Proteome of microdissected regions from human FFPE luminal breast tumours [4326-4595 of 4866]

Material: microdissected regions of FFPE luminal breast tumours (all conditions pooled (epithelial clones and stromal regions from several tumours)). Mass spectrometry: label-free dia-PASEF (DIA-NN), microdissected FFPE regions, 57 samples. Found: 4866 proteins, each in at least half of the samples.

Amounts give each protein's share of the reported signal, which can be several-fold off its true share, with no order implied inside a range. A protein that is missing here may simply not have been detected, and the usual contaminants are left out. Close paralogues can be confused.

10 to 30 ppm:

| gene | description |
| --- | --- |
| ABL1 | Tyrosine-protein kinase ABL1 |
| ABT1 | Activator of basal transcription 1 |
| ACAD8 | Isobutyryl-CoA dehydrogenase, mitochondrial |
| ACTN3 | Alpha-actinin-3 |
| ACTR8 | Actin-related protein 8 |
| ANK1 | Ankyrin-1 |
| APP | Amyloid-beta precursor protein |
| ARHGAP32 | Rho GTPase-activating protein 32 |
| ASAP3 | Arf-GAP with SH3 domain, ANK repeat and PH domain-containing protein 3 |
| ATRX | Transcriptional regulator ATRX |
| BCL3 | B-cell lymphoma 3 protein |
| BIRC2 | Baculoviral IAP repeat-containing protein 2 |
| BORCS5 | BLOC-1-related complex subunit 5 |
| BPHL | Serine hydrolase BPHL |
| BTD | Biotinidase |
| C19orf53 | Leydig cell tumor 10 kDa protein homolog |
| C2orf49 | Ashwin |
| CACYBP | Calcyclin-binding protein |
| CCDC88B | Coiled-coil domain-containing protein 88B |
| CD276 | CD276 antigen |
| CDC42EP5 | Cdc42 effector protein 5 |
| CDK2 | Cyclin-dependent kinase 2 |
| CDKN2A | Cyclin-dependent kinase inhibitor 2A |
| CEACAM1 | Cell adhesion molecule CEACAM1 |
| CNRIP1 | CB1 cannabinoid receptor-interacting protein 1 |
| COL21A1 | Collagen alpha-1(XXI) chain |
| COL5A3 | Collagen alpha-3(V) chain |
| COPS7B | COP9 signalosome complex subunit 7b |
| COQ7 | NADPH-dependent 3-demethoxyubiquinone 3-hydroxylase, mitochondrial |
| CWC27 | Spliceosome-associated protein CWC27 homolog |
| DCP1A | mRNA-decapping enzyme 1A |
| DDA1 | DET1- and DDB1-associated protein 1 |
| DDX60 | Probable ATP-dependent RNA helicase DDX60 |
| DENND1A | DENN domain-containing protein 1A |
| DENND2B | DENN domain-containing protein 2B |
| DERL1 | Derlin-1 |
| DHTKD1 | 2-oxoadipate dehydrogenase complex component E1 |
| DNAAF5 | Dynein axonemal assembly factor 5 |
| DNAJB12 | DnaJ homolog subfamily B member 12 |
| DNAJC17 | DnaJ homolog subfamily C member 17 |
| DNLZ | DNL-type zinc finger protein |
| DOK3 | Docking protein 3 |
| DYRK1A | Dual specificity tyrosine-phosphorylation-regulated kinase 1A |
| EEIG2 | EEIG family member 2 |
| EIF2AK4 | eIF-2-alpha kinase GCN2 |
| ELF2 | ETS-related transcription factor Elf-2 |
| ENOSF1 | Mitochondrial enolase superfamily member 1 |
| ERGIC3 | Endoplasmic reticulum-Golgi intermediate compartment protein 3 |
| ERLIN1 | Erlin-1 |
| FAM91A1 | Protein FAM91A1 |
| FIBP | Acidic fibroblast growth factor intracellular-binding protein |
| FIS1 | Mitochondrial fission 1 protein |
| FNBP1L | Formin-binding protein 1-like |
| GATB | Glutamyl-tRNA(Gln) amidotransferase subunit B, mitochondrial |
| GIGYF1 | GRB10-interacting GYF protein 1 |
| GPATCH8 | G patch domain-containing protein 8 |
| GPC4 | Glypican-4 |
| GPRC5B | G-protein coupled receptor family C group 5 member B |
| GRK6 | G protein-coupled receptor kinase 6 |
| GRWD1 | Glutamate-rich WD repeat-containing protein 1 |
| HDAC4 | Histone deacetylase 4 |
| HSPA14 | Heat shock 70 kDa protein 14 |
| HTT | Huntingtin |
| KLHL36 | Kelch-like protein 36 |
| LAMA2 | Laminin subunit alpha-2 |
| LIMD1 | LIM domain-containing protein 1 |
| LIMK2 | LIM domain kinase 2 |
| LMAN2L | VIP36-like protein |
| LMOD1 | Leiomodin-1 |
| LPGAT1 | Acyl-CoA:lysophosphatidylglycerol acyltransferase 1 |
| LRATD2 | Protein LRATD2 |
| LYPLAL1 | Lysophospholipase-like protein 1 |
| MAN1C1 | Mannosyl-oligosaccharide 1,2-alpha-mannosidase IC |
| MARS2 | Methionine--tRNA ligase, mitochondrial |
| MCMBP | Mini-chromosome maintenance complex-binding protein |
| MEA1 | Male-enhanced antigen 1 |
| MED18 | Mediator of RNA polymerase II transcription subunit 18 |
| MFSD10 | Major facilitator superfamily domain-containing protein 10 |
| Mgu | Uroporphyrinogen-III synthase |
| MICAL3 | [F-actin]-monooxygenase MICAL3 |
| MIER1 | Mesoderm induction early response protein 1 |
| MLYCD | Malonyl-CoA decarboxylase, mitochondrial |
| MMS19 | MMS19 nucleotide excision repair protein homolog |
| NAA25 | N-alpha-acetyltransferase 25, NatB auxiliary subunit |
| NCDN | Neurochondrin |
| NDUFA7 | NADH dehydrogenase [ubiquinone] 1 alpha subcomplex subunit 7 |
| NDUFB6 | NADH dehydrogenase [ubiquinone] 1 beta subcomplex subunit 6 |
| NEXN | Nexilin |
| NIPSNAP3A | Protein NipSnap homolog 3A |
| NOP16 | Nucleolar protein 16 |
| NSUN5 | 28S rRNA (cytosine-C(5))-methyltransferase |
| NT5C3A | Cytosolic 5'-nucleotidase 3A |
| NUBP2 | Cytosolic Fe-S cluster assembly factor NUBP2 |
| NUBPL | Iron-sulfur cluster transfer protein NUBPL |
| NUP58 | Nucleoporin p58/p45 |
| NUP62 | Nuclear pore glycoprotein p62 |
| ODR4 | Protein odr-4 homolog |
| OSBPL8 | Oxysterol-binding protein-related protein 8 |
| PACS2 | Phosphofurin acidic cluster sorting protein 2 |
| PDCL3 | Phosducin-like protein 3 |
| PDK1 | [Pyruvate dehydrogenase (acetyl-transferring)] kinase isozyme 1, mitochondrial |
| PI4KB | Phosphatidylinositol 4-kinase beta |
| PLD2 | Phospholipase D2 |
| POLR2H | DNA-directed RNA polymerases I, II, and III subunit RPABC3 |
| POLR3F | DNA-directed RNA polymerase III subunit RPC6 |
| POP4 | Ribonuclease P protein subunit p29 |
| PPP6C | Serine/threonine-protein phosphatase 6 catalytic subunit |
| PTRH1 | Peptidyl-tRNA hydrolase |
| PUM2 | Pumilio homolog 2 |
| RAB22A | Ras-related protein Rab-22A |
| RAB43 | Ras-related protein Rab-43 |
| RBMXL1 | RNA binding motif protein, X-linked-like-1 |
| RETREG3 | Reticulophagy regulator 3 |
| RMDN1 | Regulator of microtubule dynamics protein 1 |
| RNASEH2A | Ribonuclease H2 subunit A |
| RNASEH2B | Ribonuclease H2 subunit B |
| RP2 | Protein XRP2 |
| RPAP1 | RNA polymerase II-associated protein 1 |
| RPL7L1 | Ribosomal protein uL30-like |
| RPTOR | Regulatory-associated protein of mTOR |
| RRP8 | Ribosomal RNA-processing protein 8 |
| RTN4IP1 | NAD(P)H oxidoreductase RTN4IP1, mitochondrial |
| RUFY3 | Protein RUFY3 |
| SAMD9 | Sterile alpha motif domain-containing protein 9 |
| SDC4 | Syndecan-4 |
| SELENOS | Selenoprotein S |
| SHC1 | SHC-transforming protein 1 |
| SHOC2 | Leucine-rich repeat protein SHOC-2 |
| SLC12A4 | Solute carrier family 12 member 4 |
| SMARCD1 | SWI/SNF-related matrix-associated actin-dependent regulator of chromatin subfamily D member 1 |
| SMPD4 | Sphingomyelin phosphodiesterase 4 |
| SNED1 | Sushi, nidogen and EGF-like domain-containing protein 1 |
| SNX30 | Sorting nexin-30 |
| SNX8 | Sorting nexin-8 |
| SOWAHC | Ankyrin repeat domain-containing protein SOWAHC |
| SPRYD7 | SPRY domain-containing protein 7 |
| SSNA1 | Microtubule nucleation factor SSNA1 |
| STEEP1 | STING ER exit protein |
| TAB3 | TGF-beta-activated kinase 1 and MAP3K7-binding protein 3 |
| TAPT1 | Transmembrane anterior posterior transformation protein 1 homolog |
| TDRKH | Tudor and KH domain-containing protein |
| TIMM29 | Mitochondrial import inner membrane translocase subunit Tim29 |
| TMCO1 | Calcium load-activated calcium channel |
| TPRN | Taperin |
| TRAPPC5 | Trafficking protein particle complex subunit 5 |
| TRIO | Triple functional domain protein |
| UBAC1 | Ubiquitin-associated domain-containing protein 1 |
| UBAC2 | Ubiquitin-associated domain-containing protein 2 |
| UBE3C | Ubiquitin-protein ligase E3C |
| UCKL1 | Uridine-cytidine kinase-like 1 |
| USP40 | Ubiquitin carboxyl-terminal hydrolase 40 |
| VAMP7 | Vesicle-associated membrane protein 7 |
| WDR43 | WD repeat-containing protein 43 |
| ZMYM2 | Zinc finger MYM-type protein 2 |
| ZNF24 | Zinc finger protein 24 |
| ZNF579 | Zinc finger protein 579 |

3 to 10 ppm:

| symbol | description |
| --- | --- |
| AFM | Afamin |
| AKT1 | RAC-alpha serine/threonine-protein kinase |
| AKT2 | RAC-beta serine/threonine-protein kinase |
| ALPL | Alkaline phosphatase, tissue-nonspecific isozyme |
| ANO6 | Anoctamin-6 |
| ARNT | Aryl hydrocarbon receptor nuclear translocator |
| ATE1 | Arginyl-tRNA--protein transferase 1 |
| ATG2A | Autophagy-related protein 2 homolog A |
| AXL | Tyrosine-protein kinase receptor UFO |
| BAIAP2 | BAR/IMD domain-containing adapter protein 2 |
| BICD2 | Protein bicaudal D homolog 2 |
| BIN3 | Bridging integrator 3 |
| BNIP3L | BCL2/adenovirus E1B 19 kDa protein-interacting protein 3-like |
| C4A | Complement C4-A |
| C7 | Complement component C7 |
| CAMK2G | Calcium/calmodulin-dependent protein kinase type II subunit gamma |
| CCDC12 | Coiled-coil domain-containing protein 12 |
| CDK1 | Cyclin-dependent kinase 1 |
| CES1P1 | Putative inactive carboxylesterase 4 |
| CGNL1 | Cingulin-like protein 1 |
| CHD8 | Chromodomain-helicase-DNA-binding protein 8 |
| CHMP6 | Charged multivesicular body protein 6 |
| CHPF | Chondroitin sulfate synthase 2 |
| CHST14 | Carbohydrate sulfotransferase 14 |
| CLIC2 | Chloride intracellular channel protein 2 |
| CLP1 | Polyribonucleotide 5'-hydroxyl-kinase Clp1 |
| COQ8A | Atypical kinase COQ8A, mitochondrial |
| CRADD | Death domain-containing protein CRADD |
| CRTC2 | CREB-regulated transcription coactivator 2 |
| DAAM1 | Disheveled-associated activator of morphogenesis 1 |
| DDX56 | Probable ATP-dependent RNA helicase DDX56 |
| DHODH | Dihydroorotate dehydrogenase (quinone), mitochondrial |
| DHX38 | Pre-mRNA-splicing factor ATP-dependent RNA helicase PRP16 |
| DMAC2L | ATP synthase subunit s, mitochondrial |
| DMXL1 | DmX-like protein 1 |
| DNAAF10 | Dynein axonemal assembly factor 10 |
| DNAJC19 | Mitochondrial import inner membrane translocase subunit TIM14 |
| DOCK9 | Dedicator of cytokinesis protein 9 |
| DTD1 | D-aminoacyl-tRNA deacylase 1 |
| ECSIT | Evolutionarily conserved signaling intermediate in Toll pathway, mitochondrial |
| ENO3 | Beta-enolase |
| ESR1 | Estrogen receptor |
| EXOSC3 | Exosome complex component RRP40 |
| FAAH | Fatty-acid amide hydrolase 1 |
| FDX1 | Adrenodoxin, mitochondrial |
| GFER | FAD-linked sulfhydryl oxidase ALR |
| GLA | Alpha-galactosidase A |
| GLRX5 | Glutaredoxin-related protein 5, mitochondrial |
| GPLD1 | Phosphatidylinositol-glycan-specific phospholipase D |
| HECA | Headcase protein homolog |
| INIP | SOSS complex subunit C |
| INPP4A | Inositol polyphosphate-4-phosphatase type I A |
| KAT7 | Histone acetyltransferase KAT7 |
| KIF1C | Kinesin-like protein KIF1C |
| LACTB2 | Endoribonuclease LACTB2 |
| LDLRAP1 | Low density lipoprotein receptor adapter protein 1 |
| LPCAT1 | Lysophosphatidylcholine acyltransferase 1 |
| LRIG1 | Leucine-rich repeats and immunoglobulin-like domains protein 1 |
| LRP10 | Low-density lipoprotein receptor-related protein 10 |
| LRRC8A | Volume-regulated anion channel subunit LRRC8A |
| MBD1 | Methyl-CpG-binding domain protein 1 |
| MEAF6 | Chromatin modification-related protein MEAF6 |
| METTL13 | eEF1A lysine and N-terminal methyltransferase |
| MMAA | Methylmalonic aciduria type A protein, mitochondrial |
| MPHOSPH10 | U3 small nucleolar ribonucleoprotein protein MPP10 |
| MRPL9 | Large ribosomal subunit protein bL9m |
| MRPS34 | Small ribosomal subunit protein mS34 |
| NAA30 | N-alpha-acetyltransferase 30 |
| NDUFAF2 | NADH dehydrogenase [ubiquinone] 1 alpha subcomplex assembly factor 2 |
| NOL4L | Nucleolar protein 4-like |
| NUDT1 | Oxidized purine nucleoside triphosphate hydrolase |
| NUDT2 | Bis(5'-nucleosyl)-tetraphosphatase [asymmetrical] |
| OCRL | Inositol polyphosphate 5-phosphatase OCRL |
| PATL1 | Protein PAT1 homolog 1 |
| PCDH7 | Protocadherin-7 |
| PCYOX1L | Prenylcysteine oxidase 1-like |
| PLOD2 | Procollagen-lysine,2-oxoglutarate 5-dioxygenase 2 |
| PPAN | Suppressor of SWI4 1 homolog |
| PPIL2 | RING-type E3 ubiquitin-protein ligase PPIL2 |
| PPP2R2D | Serine/threonine-protein phosphatase 2A 55 kDa regulatory subunit B delta isoform |
| PPP2R5E | Serine/threonine-protein phosphatase 2A 56 kDa regulatory subunit epsilon isoform |
| PRAG1 | Inactive tyrosine-protein kinase PRAG1 |
| PSMG2 | Proteasome assembly chaperone 2 |
| PTPRN2 | Receptor-type tyrosine-protein phosphatase N2 |
| RAPGEF1 | Rap guanine nucleotide exchange factor 1 |
| RFC1 | Replication factor C subunit 1 |
| RMND1 | Required for meiotic nuclear division protein 1 homolog |
| RNF169 | E3 ubiquitin-protein ligase RNF169 |
| RRAGC | Ras-related GTP-binding protein C |
| SCYL2 | SCY1-like protein 2 |
| SIGMAR1 | Sigma non-opioid intracellular receptor 1 |
| SIKE1 | Suppressor of IKBKE 1 |
| SLC1A4 | Neutral amino acid transporter A |
| SLC39A7 | Zinc transporter SLC39A7 |
| SLFN5 | Schlafen family member 5 |
| SMG1 | Serine/threonine-protein kinase SMG1 |
| SMG8 | Nonsense-mediated mRNA decay factor SMG8 |
| SNTB1 | Beta-1-syntrophin |
| TCF25 | Ribosome quality control complex subunit TCF25 |
| TERF2 | Telomeric repeat-binding factor 2 |
| TMED5 | Transmembrane emp24 domain-containing protein 5 |
| TMEM245 | Transmembrane protein 245 |
| TMOD2 | Tropomodulin-2 |
| TOX4 | TOX high mobility group box family member 4 |
| TPMT | Thiopurine S-methyltransferase |
| TSC22D2 | TSC22 domain family protein 2 |
| UIMC1 | BRCA1-A complex subunit RAP80 |
| VPS35L | VPS35 endosomal protein-sorting factor-like |
| VPS37A | Vacuolar protein sorting-associated protein 37A |
| VRK1 | Serine/threonine-protein kinase VRK1 |
| WDR4 | tRNA (guanine-N(7)-)-methyltransferase non-catalytic subunit WDR4 |
| WDR54 | WD repeat-containing protein 54 |
| ZNF318 | Zinc finger protein 318 |
| ZNF830 | Zinc finger protein 830 |